Title: Polar metabolites in plasma of female mice carrying intracranial human astrocytoma xenografts, unirradiated controls before radiotherapy

Female mice were injected intracranially with the patient-derived astrocytoma cell line NCH1681 to grow brain tumours. Blood was drawn from the tail vein into lithium-heparin tubes, and plasma was extracted with water, methanol and chloroform so that the polar phase could be analysed by HILIC LC-MS in negative ion mode. These samples come from the control cohort, which was never irradiated, at the time point that precedes radiotherapy in the treated cohort.

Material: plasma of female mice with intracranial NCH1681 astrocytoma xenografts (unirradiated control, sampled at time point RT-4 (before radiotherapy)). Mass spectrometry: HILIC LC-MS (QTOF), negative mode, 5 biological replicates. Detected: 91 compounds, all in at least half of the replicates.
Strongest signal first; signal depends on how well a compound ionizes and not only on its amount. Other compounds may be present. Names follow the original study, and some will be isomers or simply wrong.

- Lactic acid
- Glucose
- Inosine
- Glutamine
- Lysine
- Pyruvic acid
- Taurine
- Histidine
- Serine
- Citric acid
- Arginine
- Pantothenic acid
- Succinic acid
- Phenylalanine
- Methionine
- Citrulline
- Creatine
- Hypoxanthine
- dCMP
- Cysteine
- Malic acid
- Ornithine
- Asparagine
- Glycine
- 2-Oxoglutaric acid
- Valine
- Uracil
- Betaine
- Cytidine
- Glutamic acid
- Acetylcarnitine
- N-Acetylglucosamine
- Arabinose 5-phosphate
- 9-O-Acetylneuraminic acid
- Deoxyuridine
- Ribose 5-phosphate
- 4-Hydroxy-2-oxoglutaric acid
- Aspartic acid
- dAMP
- 2-Hydroxyglutaric acid
- 2-Deoxyribose
- Mevalonic acid
- Glutathione
- Dihydroxyacetone phosphate
- Guanine
- Glutathione disulfide
- Thymidine
- Cystine
- Mevalonate pyrophosphate
- AMP
- Guanosine
- Fumaric acid
- CDP
- Homocysteine
- N-Acetylaspartic acid
- Hypotaurine
- N2-Acetylornithine
- ADP
- GABA
- Thiamine
- dUMP
- Fructose 1,6-bisphosphate
- IDP
- NAD+
- 4-Hydroxynonenal
- Folic acid
- Glucose 1,6-bisphosphate
- 3-Phosphoglyceric acid or 2-Phosphoglyceric acid
- GDP
- Dihydroxymandelic acid
- 2-Phosphoglyceric acid
- Phosphoenolpyruvic acid
- GMP
- ADP-ribose
- CMP-N-acetylneuraminic acid
- UMP
- N6,N6-Dimethyladenosine
- Sedoheptulose 7-phosphate
- Adenosine
- gamma-Glutamylcysteine
- cAMP
- UDP-glucose
- 6-Phosphogluconic acid
- UDP-N-acetylglucosamine
- dTMP
- TMP
- UDP-xylose
- Cyclic ADP-ribose
- NADH
- FAD
- NADP+

Lactate and glucose lead the list, as expected for circulating plasma, and glutamine, lysine, histidine and taurine follow. Inosine and hypoxanthine rank high, and low levels of nucleotides, sugar phosphates and NAD+ are present. These intracellular metabolites may partly come from blood cells released or broken down during tail-vein collection. Signal in negative-mode LC-MS also depends on how well each compound ionizes, so positions in the list are not a direct guide to concentration.